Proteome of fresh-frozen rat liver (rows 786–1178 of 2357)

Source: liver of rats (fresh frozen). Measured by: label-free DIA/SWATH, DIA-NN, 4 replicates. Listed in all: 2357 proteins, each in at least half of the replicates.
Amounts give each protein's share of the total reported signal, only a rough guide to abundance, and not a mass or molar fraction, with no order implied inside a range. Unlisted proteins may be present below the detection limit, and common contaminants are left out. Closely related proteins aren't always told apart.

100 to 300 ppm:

| symbol | protein name |
| --- | --- |
| Acaca | Acetyl-CoA carboxylase 1 |
| Acmsd | 2-amino-3-carboxymuconate-6-semialdehyde decarboxylase |
| Acsl4 | Long-chain-fatty-acid--CoA ligase 4 |
| Ap2b1 | AP-2 complex subunit beta |
| Apeh | Acylamino-acid-releasing enzyme |
| Atp2a2 | Sarcoplasmic/endoplasmic reticulum calcium ATPase 2 |
| Blvra | Biliverdin reductase A |
| Cand1 | Cullin-associated NEDD8-dissociated protein 1 |
| Cotl1 | Coactosin-like protein |
| Eif4h | Eukaryotic translation initiation factor 4H |
| Elob | Elongin-B |
| Fam162a | Protein FAM162A |
| Glyctk | Glycerate kinase |
| Grpel1 | GrpE protein homolog 1, mitochondrial |
| Gstp1 | Glutathione S-transferase P |
| Hsd17b11 | Estradiol 17-beta-dehydrogenase 11 |
| Itpa | Inosine triphosphate pyrophosphatase |
| Keg1 | Glycine N-acyltransferase-like protein Keg1 |
| Lipa | Lysosomal acid lipase/cholesteryl ester hydrolase |
| Lss | Lanosterol synthase |
| Mpc1 | Mitochondrial pyruvate carrier 1 |
| Naprt | Nicotinate phosphoribosyltransferase |
| Ndufa5 | NADH dehydrogenase [ubiquinone] 1 alpha subcomplex subunit 5 |
| Nln | Neurolysin, mitochondrial |
| Nucks1 | Nuclear ubiquitous casein and cyclin-dependent kinase substrate 1 |
| Pdcd6ip | Programmed cell death 6-interacting protein |
| Psmc2 | 26S proteasome regulatory subunit 7 |
| Psmc4 | 26S proteasome regulatory subunit 6B |
| Psmc5 | 26S proteasome regulatory subunit 8 |
| Rab14 | Ras-related protein Rab-14 |
| Rbp4 | Retinol-binding protein 4 |
| Sds | L-serine dehydratase/L-threonine deaminase |
| Serpina6 | Corticosteroid-binding globulin |
| Slc25a18 | Mitochondrial glutamate carrier 2 |
| Slc2a2 | Solute carrier family 2, facilitated glucose transporter member 2 |
| Tmed5 | Transmembrane emp24 domain-containing protein 5 |

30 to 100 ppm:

| gene | protein |
| --- | --- |
| A1cf | APOBEC1 complementation factor |
| Aacs | Acetoacetyl-CoA synthetase |
| Acp2 | Lysosomal acid phosphatase |
| Acsm2 | Acyl-coenzyme A synthetase ACSM2, mitochondrial |
| Actn1 | Alpha-actinin-1 |
| Acy3 | N-acyl-aromatic-L-amino acid amidohydrolase (carboxylate-forming) |
| Adrm1 | Proteasomal ubiquitin receptor ADRM1 |
| Afdn | Afadin |
| Afm | Afamin |
| Aga | N(4)-(Beta-N-acetylglucosaminyl)-L-asparaginase |
| Akr1b1 | Aldo-keto reductase family 1 member B1 |
| Akr1c18 | Aldo-keto reductase family 1 member C18 |
| Akr1d1 | Aldo-keto reductase family 1 member D1 |
| Aldh16a1 | Aldehyde dehydrogenase family 16 member A1 |
| Aldh5a1 | Succinate-semialdehyde dehydrogenase, mitochondrial |
| Ank3 | Ankyrin-3 |
| Anp32b | Acidic leucine-rich nuclear phosphoprotein 32 family member B |
| Anpep | Aminopeptidase N |
| Ap1m1 | AP-1 complex subunit mu-1 |
| Ap2s1 | AP-2 complex subunit sigma |
| Apob | Apolipoprotein B-100 |
| Apoc4 | Apolipoprotein C-IV |
| Arf5 | ADP-ribosylation factor 5 |
| Arf6 | ADP-ribosylation factor 6 |
| Arfgap2 | ADP-ribosylation factor GTPase-activating protein 2 |
| Arl8b | ADP-ribosylation factor-like protein 8B |
| Arpc1a | Actin-related protein 2/3 complex subunit 1A |
| Arpc1b | Actin-related protein 2/3 complex subunit 1B |
| Arpc5l | Actin-related protein 2/3 complex subunit 5-like protein |
| Asah1 | Acid ceramidase |
| Asrgl1 | Isoaspartyl peptidase/L-asparaginase |
| Atad3a | ATPase family AAA domain-containing protein 3A |
| Atp6v1b2 | V-type proton ATPase subunit B, brain isoform |
| Banf1 | Barrier-to-autointegration factor |
| Blmh | Bleomycin hydrolase |
| C1qbp | Complement component 1 Q subcomponent-binding protein, mitochondrial |
| Cacybp | Calcyclin-binding protein |
| Caprin1 | Caprin-1 |
| Capza1 | F-actin-capping protein subunit alpha-1 |
| Cast | Calpastatin |
| Cd47 | Leukocyte surface antigen CD47 |
| Cdc37 | Hsp90 co-chaperone Cdc37 |
| Cdipt | CDP-diacylglycerol--inositol 3-phosphatidyltransferase |
| Cdk16 | Cyclin-dependent kinase 16 |
| Cdv3 | Protein CDV3 homolog |
| Ces1c | Carboxylesterase 1C |
| Clic4 | Chloride intracellular channel protein 4 |
| Clpx | ATP-dependent clpX-like chaperone, mitochondrial |
| Cltb | Clathrin light chain B |
| Clu | Clusterin |
| Cmas | N-acylneuraminate cytidylyltransferase |
| Cnbp | CCHC-type zinc finger nucleic acid binding protein |
| Cnn3 | Calponin-3 |
| Copg1 | Coatomer subunit gamma-1 |
| Cops4 | COP9 signalosome complex subunit 4 |
| Coq9 | Ubiquinone biosynthesis protein COQ9, mitochondrial |
| Cpox | Oxygen-dependent coproporphyrinogen-III oxidase, mitochondrial |
| Cpped1 | Serine/threonine-protein phosphatase CPPED1 |
| Cpt1a | Carnitine O-palmitoyltransferase 1, liver isoform |
| Crat | Carnitine O-acetyltransferase |
| Creld2 | Protein disulfide isomerase Creld2 |
| Ctnnb1 | Catenin beta-1 |
| Ctsz | Cathepsin Z |
| Cuta | Protein CutA |
| Cyb5b | Cytochrome b5 type B |
| Cyp1a2 | Cytochrome P450 1A2 |
| Cyp2c55 | Cytochrome P450 2C55 |
| Cyp2c70 | Cytochrome P450 2C70 |
| Cyp3a9 | Cytochrome P450 3A9 |
| Cyp4f1 | Cytochrome P450 4F1 |
| Cyp4f4 | Cytochrome P450 4F4 |
| Dars1 | Aspartate--tRNA ligase, cytoplasmic |
| Ddah1 | N(G),N(G)-dimethylarginine dimethylaminohydrolase 1 |
| Ddb1 | DNA damage-binding protein 1 |
| Ddx1 | ATP-dependent RNA helicase DDX1 |
| Ddx39b | Spliceosome RNA helicase Ddx39b |
| Ddx4 | Probable ATP-dependent RNA helicase DDX4 |
| Diaph1 | Protein diaphanous homolog 1 |
| Dnai1 | Dynein axonemal intermediate chain 1 |
| Dnaja2 | DnaJ homolog subfamily A member 2 |
| Dnm2 | Dynamin-2 |
| Dync1h1 | Cytoplasmic dynein 1 heavy chain 1 |
| Dynll1/Dynll2 | Dynein light chain 1, cytoplasmic |
| Dynll2 | Dynein light chain 2, cytoplasmic |
| Ece1 | Endothelin-converting enzyme 1 |
| Echdc1 | Ethylmalonyl-CoA decarboxylase |
| Ehd1 | EH domain-containing protein 1 |
| Ehd3 | EH domain-containing protein 3 |
| Ei24 | Etoposide-induced protein 2.4 homolog |
| Eif2s3 | Eukaryotic translation initiation factor 2 subunit 3, X-linked |
| Eif3a | Eukaryotic translation initiation factor 3 subunit A |
| Eif3b | Eukaryotic translation initiation factor 3 subunit B |
| Eif3c | Eukaryotic translation initiation factor 3 subunit C |
| Eif3d | Eukaryotic translation initiation factor 3 subunit D |
| Eif3e | Eukaryotic translation initiation factor 3 subunit E |
| Eif3g | Eukaryotic translation initiation factor 3 subunit G |
| Eif3h | Eukaryotic translation initiation factor 3 subunit H |
| Eif3j | Eukaryotic translation initiation factor 3 subunit J |
| Eif4a3 | Eukaryotic initiation factor 4A-III |
| Eif4e | Eukaryotic translation initiation factor 4E |
| Eif5 | Eukaryotic translation initiation factor 5 |
| Eif6 | Eukaryotic translation initiation factor 6 |
| Elavl1 | ELAV-like protein 1 |
| Eloc | Elongin-C |
| Emc2 | ER membrane protein complex subunit 2 |
| Emc8 | ER membrane protein complex subunit 8 |
| Enpep | Glutamyl aminopeptidase |
| Enpp1 | Ectonucleotide pyrophosphatase/phosphodiesterase family member 1 |
| Entpd5 | Ectonucleoside triphosphate diphosphohydrolase 5 |
| Ephx2 | Bifunctional epoxide hydrolase 2 |
| Erap1 | Endoplasmic reticulum aminopeptidase 1 |
| Erlin2 | Erlin-2 |
| Ero1a | ERO1-like protein alpha |
| Etf1 | Eukaryotic peptide chain release factor subunit 1 |
| Ezr | Ezrin |
| Fads1 | Acyl-CoA (8-3)-desaturase |
| Fads2 | Acyl-CoA 6-desaturase |
| Fam210a | Protein FAM210A |
| Farsa | Phenylalanine--tRNA ligase alpha subunit |
| Fbl | rRNA 2'-O-methyltransferase fibrillarin |
| Fcgr2 | Low affinity immunoglobulin gamma Fc region receptor II |
| Fdft1 | Squalene synthase |
| Fdx1 | Adrenodoxin, mitochondrial |
| Fdxr | NADPH:adrenodoxin oxidoreductase, mitochondrial |
| Fis1 | Mitochondrial fission 1 protein |
| Fkbp8 | Peptidyl-prolyl cis-trans isomerase FKBP8 |
| Flnc | Filamin-C |
| Fscn1 | Fascin |
| Gad1 | Glutamate decarboxylase 1 |
| Galk2 | N-acetylgalactosamine kinase |
| Gars1 | Glycine--tRNA ligase |
| Gck | Hexokinase-4 |
| Gclm | Glutamate--cysteine ligase regulatory subunit |
| Glrx | Glutaredoxin-1 |
| Glrx3 | Glutaredoxin-3 |
| Gls2 | Glutaminase liver isoform, mitochondrial |
| Gmfb | Glia maturation factor beta |
| Gnai2 | Guanine nucleotide-binding protein G(i) subunit alpha-2 |
| Gnas | Guanine nucleotide-binding protein G(s) subunit alpha isoforms short |
| Gnb2 | Guanine nucleotide-binding protein G(I)/G(S)/G(T) subunit beta-2 |
| Gnb4/Gnb1/Gnb2 | Guanine nucleotide-binding protein subunit beta-4 |
| Gnl1 | Guanine nucleotide-binding protein-like 1 |
| Gorasp2 | Golgi reassembly-stacking protein 2 |
| Gpam | Glycerol-3-phosphate acyltransferase 1, mitochondrial |
| Gphn | Gephyrin |
| Gpx4 | Phospholipid hydroperoxide glutathione peroxidase |
| Gsn | Gelsolin |
| Gusb | Beta-glucuronidase |
| Gys2 | Glycogen [starch] synthase, liver |
| Hdgf | Hepatoma-derived growth factor |
| Hexa | Beta-hexosaminidase subunit alpha |
| Hibch | 3-hydroxyisobutyryl-CoA hydrolase, mitochondrial |
| Hmgn5 | High mobility group nucleosome-binding domain-containing protein 5 |
| Hmox2 | Heme oxygenase 2 |
| Hnrnpa1 | Heterogeneous nuclear ribonucleoprotein A1 |
| Hnrnpdl | Heterogeneous nuclear ribonucleoprotein D-like |
| Hsd17b8 | (3R)-3-hydroxyacyl-CoA dehydrogenase |
| Hsdl2 | Hydroxysteroid dehydrogenase-like protein 2 |
| Hsph1 | Heat shock protein 105 kDa |
| Ide | Insulin-degrading enzyme |
| Idh3a | Isocitrate dehydrogenase [NAD] subunit alpha, mitochondrial |
| Idh3B | Isocitrate dehydrogenase [NAD] subunit beta, mitochondrial |
| Impa1 | Inositol monophosphatase 1 |
| Iqcd | Dynein regulatory complex protein 10 |
| Iqsec3 | IQ motif and SEC7 domain-containing protein 3 |
| Irgm | Immunity-related GTPase family M protein |
| Itgb1 | Integrin beta-1 |
| Iyd | Iodotyrosine deiodinase 1 |
| Kars1 | Lysine--tRNA ligase |
| Khdrbs1 | KH domain-containing, RNA-binding, signal transduction-associated protein 1 |
| Khsrp | Far upstream element-binding protein 2 |
| Kidins220 | Kinase D-interacting substrate of 220 kDa |
| Kras/Hras/Nras | GTPase KRas |
| Kyat1 | Kynurenine--oxoglutarate transaminase 1 |
| Lactb2 | Endoribonuclease LACTB2 |
| Lamp1 | Lysosome-associated membrane glycoprotein 1 |
| Lamp2 | Lysosome-associated membrane glycoprotein 2 |
| Lamp5 | Lysosome-associated membrane glycoprotein 5 |
| Letm1 | Mitochondrial proton/calcium exchanger protein |
| Lgals9 | Galectin-9 |
| Lgmn | Legumain |
| Lima1 | LIM domain and actin-binding protein 1 |
| Lmnb1 | Lamin-B1 |
| Lrpap1 | Alpha-2-macroglobulin receptor-associated protein |
| Lrpprc | Leucine-rich PPR motif-containing protein, mitochondrial |
| Lrrc14 | Leucine-rich repeat-containing protein 14 |
| Lta4h | Leukotriene A-4 hydrolase |
| Lypla2 | Acyl-protein thioesterase 2 |
| M6pr | Cation-dependent mannose-6-phosphate receptor |
| Macrod1 | ADP-ribose glycohydrolase MACROD1 |
| Magt1 | Dolichyl-diphosphooligosaccharide--protein glycosyltransferase subunit MAGT1 |
| Man2a1 | Alpha-mannosidase 2 |
| Map2k2/Map2k1 | Dual specificity mitogen-activated protein kinase kinase 2 |
| Map4 | Microtubule-associated protein 4 |
| Matr3 | Matrin-3 |
| Mavs | Mitochondrial antiviral-signaling protein |
| Mbl2 | Mannose-binding protein C |
| Mcfd2 | Multiple coagulation factor deficiency protein 2 homolog |
| Mlycd | Malonyl-CoA decarboxylase, mitochondrial |
| Mogs | Mannosyl-oligosaccharide glucosidase |
| Msra | Mitochondrial peptide methionine sulfoxide reductase |
| Msrb2 | Methionine-R-sulfoxide reductase B2, mitochondrial |
| Mtpn | Myotrophin |
| Mvd | Diphosphomevalonate decarboxylase |
| Mvp | Major vault protein |
| Mylk2 | Myosin light chain kinase 2, skeletal/cardiac muscle |
| Ncln | BOS complex subunit NCLN |
| Ndrg3 | Protein NDRG3 |
| Ndufb1 | NADH dehydrogenase [ubiquinone] 1 beta subcomplex subunit 1 |
| Ndufs6 | NADH dehydrogenase [ubiquinone] iron-sulfur protein 6, mitochondrial |
| Ndufv3 | NADH dehydrogenase [ubiquinone] flavoprotein 3, mitochondrial |
| Nedd8 | Ubiquitin-like protein NEDD8 |
| Nf2 | Merlin |
| Nisch | Nischarin |
| Nme1 | Nucleoside diphosphate kinase A |
| Nmt1 | Glycylpeptide N-tetradecanoyltransferase 1 |
| Nqo1 | NAD(P)H dehydrogenase [quinone] 1 |
| Nr4a3 | Nuclear receptor subfamily 4 group A member 3 |
| Nt5e | 5'-nucleotidase |
| Nucb1 | Nucleobindin-1 |
| Nudc | Nuclear migration protein nudC |
| Nutf2 | Nuclear transport factor 2 |
| Nxpe4 | NXPE family member 4 |
| Ociad1 | OCIA domain-containing protein 1 |
| Ola1 | Obg-like ATPase 1 |
| Ostf1 | Osteoclast-stimulating factor 1 |
| Otub1 | Ubiquitin thioesterase OTUB1 |
| P08932 | T-kininogen 2 |
| P20767 | Ig lambda-2 chain C region |
| Pafah1b1 | Platelet-activating factor acetylhydrolase IB subunit alpha |
| Pafah1b2 | Platelet-activating factor acetylhydrolase IB subunit alpha2 |
| Paics | Bifunctional phosphoribosylaminoimidazole carboxylase/phosphoribosylaminoimidazole succinocarboxamide synthetase |
| Pck1 | Phosphoenolpyruvate carboxykinase, cytosolic [GTP] |
| Pcyt1a | Choline-phosphate cytidylyltransferase A |
| Pdap1 | 28 kDa heat- and acid-stable phosphoprotein |
| Pdlim1 | PDZ and LIM domain protein 1 |
| Pdlim5 | PDZ and LIM domain protein 5 |
| Pepd | Xaa-Pro dipeptidase |
| Pex6 | Peroxisomal ATPase PEX6 |
| Pfdn2 | Prefoldin subunit 2 |
| Pfkl | ATP-dependent 6-phosphofructokinase, liver type |
| Pgp | Glycerol-3-phosphate phosphatase |
| Pigr | Polymeric immunoglobulin receptor |
| Pitpnb | Phosphatidylinositol transfer protein beta isoform |
| Plaa | Phospholipase A-2-activating protein |
| Plec | Plectin |
| Plxna3 | Plexin-A3 |
| Pmpcb | Mitochondrial-processing peptidase subunit beta |
| Ppif | Peptidyl-prolyl cis-trans isomerase F, mitochondrial |
| Ppm1b | Protein phosphatase 1B |
| Ppp1r12a | Protein phosphatase 1 regulatory subunit 12A |
| Ppp2r1b | Serine/threonine-protein phosphatase 2A 65 kDa regulatory subunit A beta isoform |
| Prkaca/Prkacb | cAMP-dependent protein kinase catalytic subunit alpha |
| Prkag1 | 5'-AMP-activated protein kinase subunit gamma-1 |
| Prkar1a | cAMP-dependent protein kinase type I-alpha regulatory subunit |
| Prkar2a | cAMP-dependent protein kinase type II-alpha regulatory subunit |
| Prpf19 | Pre-mRNA-processing factor 19 |
| Prrc1 | Protein PRRC1 |
| Prrt2 | Proline-rich transmembrane protein 2 |
| Prxl2a | Peroxiredoxin-like 2A |
| Psmb10 | Proteasome subunit beta type-10 |
| Psmb3 | Proteasome subunit beta type-3 |
| Psmb7 | Proteasome subunit beta type-7 |
| Psmb8 | Proteasome subunit beta type-8 |
| Psmd1 | 26S proteasome non-ATPase regulatory subunit 1 |
| Psmd11 | 26S proteasome non-ATPase regulatory subunit 11 |
| Psmd13 | 26S proteasome non-ATPase regulatory subunit 13 |
| Psmd2 | 26S proteasome non-ATPase regulatory subunit 2 |
| Psmd9 | 26S proteasome non-ATPase regulatory subunit 9 |
| Psmf1 | Proteasome inhibitor PI31 subunit |
| Ptbp2 | Polypyrimidine tract-binding protein 2 |
| Ptgr2 | Prostaglandin reductase 2 |
| Ptma | Prothymosin alpha |
| Pura | Transcriptional activator protein Pur-alpha |
| Purb | Transcriptional regulator protein Pur-beta |
| Pycr3 | Pyrroline-5-carboxylate reductase 3 |
| Rad50 | DNA repair protein RAD50 |
| Rap1b | Ras-related protein Rap-1b |
| Rars1 | Arginine--tRNA ligase, cytoplasmic |
| Rbbp7 | Histone-binding protein RBBP7 |
| Rbmx | RNA-binding motif protein, X chromosome |
| Rmdn2 | Regulator of microtubule dynamics protein 2 |
| Rmdn3 | Regulator of microtubule dynamics protein 3 |
| Rnpep | Aminopeptidase B |
| Rpl29 | Large ribosomal subunit protein eL29 |
| Rpl37a | Large ribosomal subunit protein eL43 |
| Ryr1 | Ryanodine receptor 1 |
| Sacm1l | Phosphatidylinositol-3-phosphatase SAC1 |
| Safb | Scaffold attachment factor B1 |
| Samm50 | Sorting and assembly machinery component 50 homolog |
| Sarnp | SAP domain-containing ribonucleoprotein |
| Sars1 | Serine--tRNA ligase, cytoplasmic |
| Scly | Selenocysteine lyase |
| Scpep1 | Retinoid-inducible serine carboxypeptidase |
| Scrn2 | Secernin-2 |
| Sec13 | Protein SEC13 homolog |
| Sec61a1 | Protein transport protein Sec61 subunit alpha isoform 1 |
| Septin2 | Septin-2 |
| Septin9 | Septin-9 |
| Serbp1 | SERPINE1 mRNA-binding protein 1 |
| Set | Protein SET |
| Sgta | Small glutamine-rich tetratricopeptide repeat-containing protein alpha |
| Shfl | Shiftless antiviral inhibitor of ribosomal frameshifting protein homolog |
| Slc16a1 | Monocarboxylate transporter 1 |
| Smc1a | Structural maintenance of chromosomes protein 1A |
| Snrpb/Snrpn | Small nuclear ribonucleoprotein-associated protein B |
| Snu13 | NHP2-like protein 1 |
| Snx3 | Sorting nexin-3 |
| Snx5 | Sorting nexin-5 |
| Sptbn2 | Spectrin beta chain, non-erythrocytic 2 |
| Srprb | Signal recognition particle receptor subunit beta |
| Srsf5 | Serine/arginine-rich splicing factor 5 |
| Ssbp1 | Single-stranded DNA-binding protein, mitochondrial |
| St6gal1 | Beta-galactoside alpha-2,6-sialyltransferase 1 |
| Stbd1 | Starch-binding domain-containing protein 1 |
| Steap4 | Metalloreductase STEAP4 |
| Stoml2 | Stomatin-like protein 2, mitochondrial |
| Strap | Serine-threonine kinase receptor-associated protein |
| Sts | Steryl-sulfatase |
| Sult1c2a | Sulfotransferase 1C2A |
| Synj2bp | Synaptojanin-2-binding protein |
| Tdo2 | Tryptophan 2,3-dioxygenase |
| Thnsl2 | Threonine synthase-like 2 |
| Thrsp | Thyroid hormone-inducible hepatic protein |
| Timm44 | Mitochondrial import inner membrane translocase subunit TIM44 |
| Tm9sf2 | Transmembrane 9 superfamily member 2 |
| Tm9sf4 | Transmembrane 9 superfamily member 4 |
| Tmed2 | Transmembrane emp24 domain-containing protein 2 |
| Tmed7 | Transmembrane emp24 domain-containing protein 7 |
| Tmem30a | Cell cycle control protein 50A |
| Tmpo | Lamina-associated polypeptide 2, isoform beta |
| Tollip | Toll-interacting protein |
| Tomm70 | Mitochondrial import receptor subunit TOM70 |
| Tpmt | Thiopurine S-methyltransferase |
| Tpp1 | Tripeptidyl-peptidase 1 |
| Tra2b | Transformer-2 protein homolog beta |
| Twf1 | Twinfilin-1 |
| Txn2 | Thioredoxin, mitochondrial |
| Txnrd2 | Thioredoxin reductase 2, mitochondrial |
| Ube2i | SUMO-conjugating enzyme UBC9 |
| Ubqln1 | Ubiquilin-1 |
| Ubr5 | E3 ubiquitin-protein ligase UBR5 |
| Ufc1 | Ubiquitin-fold modifier-conjugating enzyme 1 |
| Ufd1 | Ubiquitin recognition factor in ER-associated degradation protein 1 |
| Ufl1 | E3 UFM1-protein ligase 1 |
| Ugt1a6 | UDP-glucuronosyltransferase 1A6 |
| Ugt2b17 | UDP-glucuronosyltransferase 2B17 |
| Ugt2b37 | UDP-glucuronosyltransferase 2B37 |
| Vapb | Vesicle-associated membrane protein-associated protein B |
| Vars1 | Valine--tRNA ligase |
| Vps29 | Vacuolar protein sorting-associated protein 29 |
| Vwa5a | von Willebrand factor A domain-containing protein 5A |
| Wdr81 | WD repeat-containing protein 81 |
| Xpnpep1 | Xaa-Pro aminopeptidase 1 |
| Yars1 | Tyrosine--tRNA ligase, cytoplasmic |
| Ywhah | 14-3-3 protein eta |
| Ywhaq | 14-3-3 protein theta |